Plasmodium falciparum PF3D7_1225400, rRNA-processing protein, putative

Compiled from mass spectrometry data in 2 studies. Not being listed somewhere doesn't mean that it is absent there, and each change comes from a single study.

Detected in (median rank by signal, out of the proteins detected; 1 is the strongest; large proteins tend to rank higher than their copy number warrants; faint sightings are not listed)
  cultured cells  no. 2500 of 3700 (1 study)
  gametocytes  no. 2800 of 4300 (1 study)

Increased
  DPL deletion vs wild type, day 9 — Plasmodium falciparum IGP2 gametocytes in cultured human red blood cells — 1.5× (n=4)